**Pafah1b3 Platelet-activating factor acetylhydrolase IB subunit alpha1 in Rattus norvegicus**

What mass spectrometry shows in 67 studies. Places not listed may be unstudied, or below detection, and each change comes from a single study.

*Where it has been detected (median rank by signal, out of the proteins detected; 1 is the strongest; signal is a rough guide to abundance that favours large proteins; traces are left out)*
- cortical neurons	#210 of 3300 (2 studies, 170 to 250)
- PC12 cells	#370 of 3600 (3 studies, 97 to 470)
- cultured neuronal cells	#590 of 6300 (1 study)
- spermatids	#510 of 4200 (1 study)
- spermatocytes	#560 of 4300 (1 study)
- Sertoli cells	#610 of 4400 (1 study)
- ovary	#600 of 2400 (1 study)
- oligodendrocyte precursor cells	#750 of 3400 (1 study)
- medial amygdala	#930 of 4500 (1 study)
- cerebrospinal fluid	#440 of 990 (1 study)
- testis	#760 of 3000 (4 studies, 660 to 920)
- submandibular gland	#1100 of 4700 (1 study)
- INS-1 832/13 cells	#940 of 3200 (1 study)
- spinal cord	#1300 of 5500 (4 studies, 1000 to 4300)
- INS-1E cells	#1500 of 6300 (2 studies, 1200 to 1800)
- cochlea	#900 of 2000 (1 study)
- cerebellar white matter	#1400 of 4900 (1 study)
- cardiac fibroblasts	#1100 of 2800 (1 study)
- trigeminal ganglion	#1500 of 4800 (1 study)
- INS-1 cells	#1500 of 5000 (1 study)
- C6 cells	#860 of 1300 (1 study)
- cerebellum molecular layer	#1700 of 5100 (1 study)
- colon	#1000 of 1800 (1 study)
- astrocytes	#1500 of 3700 (1 study)
- thymus	#1600 of 3800 (1 study)
- cerebral cortex	#1600 of 3900 (1 study)
- nucleus accumbens	#2000 of 5900 (2 studies, 1900 to 2200)
- kidney	#1900 of 5100 (5 studies, 1100 to 3700)
- kidney tubules	#2300 of 5900 (1 study)
- bone marrow mesenchymal stromal cells	#2600 of 7300 (1 study)
- lateral septum	#1900 of 3800 (1 study)
- cardiomyocytes	#1900 of 3500 (2 studies, 1600 to 2100)
- brain	#1800 of 3300 (8 studies, middle half 1400 to 2200)
- lung	#2300 of 5100 (3 studies, 1900 to 3000)
- spleen	#1700 of 2600 (1 study)
- glomerulus	#2600 of 6200 (1 study)
- heart	#1800 of 3100 (2 studies, 1300 to 2400)
- liver	#1800 of 2900 (6 studies, 640 to 3800)
- RCS cells	#2000 of 3400 (1 study)
- prostate	#2200 of 3900 (1 study)
- neurointermediate lobe of pituitary	#3100 of 7400 (2 studies, 2500 to 3700)
- neocortex	#2100 of 3300 (1 study)
- hippocampus	#2600 of 4800 (7 studies, 1500 to 2800)
- frontal cortex	#3300 of 4800 (1 study)

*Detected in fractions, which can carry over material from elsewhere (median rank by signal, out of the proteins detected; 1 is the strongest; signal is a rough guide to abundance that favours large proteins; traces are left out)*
- PC12 cells, culture medium	#180 of 1900 (1 study)
- cultured neuronal cells, culture medium	#690 of 2900 (1 study)
- cultured neurons, membranes	#650 of 2300 (1 study)
- INS-1E cells, cytoplasm	#1200 of 6800 (1 study)

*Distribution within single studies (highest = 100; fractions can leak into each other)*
- testis 100, brain 20, kidney 18, spleen 16, down to heart 3
- testis 100, kidney 24, lung 15, skeletal muscle 5
- fractions of INS-1E cells: cytoplasm 100, whole 52, nucleus 1, membranes 1

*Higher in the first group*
- angiotumoroids of primary rat breast tumor cells co-cultured with adipose-derived microvascular fragments in low-attachment culture vs spheroids of primary rat breast tumor cells grown in low-attachment culture; angiotumoroid (tumor cells plus microvascular fragments) vs tumor cell spheroid: 1.5-fold (n=4)
- membrane-enriched fraction of rat L6 myoblast cell line differentiated into myotubes; 7-day myotubes vs undifferentiated myoblasts: 1.4-fold (n=3)
- neonatal rat ventricular myocytes in culture; Tbx18 transduction vs GFP transduction: 1.3-fold (n=5)

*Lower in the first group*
- liver of adult female Wistar rats; pregnancy (day 18 of gestation) vs non-pregnant: 1.5-fold (n=7)

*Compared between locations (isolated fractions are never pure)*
- Rattus norvegicus; cardiac fibroblasts vs cardiomyocytes: 2-fold higher (n=3)
- Rattus norvegicus INS-1E cells; membrane fraction vs total lysate: 67-fold lower (n=3)
- Rattus norvegicus INS-1E cells; nucleus vs total lysate: 52-fold lower (n=3)
- Rattus norvegicus; lung vs kidney: 1.6-fold lower (n=4)
- Rattus norvegicus; testis vs liver, both fresh frozen: 4.4-fold higher (n=4)
- Rattus norvegicus; testis vs kidney: 4.4-fold higher (n=4)
- Rattus norvegicus; testis vs liver: 6.9-fold higher (n=3)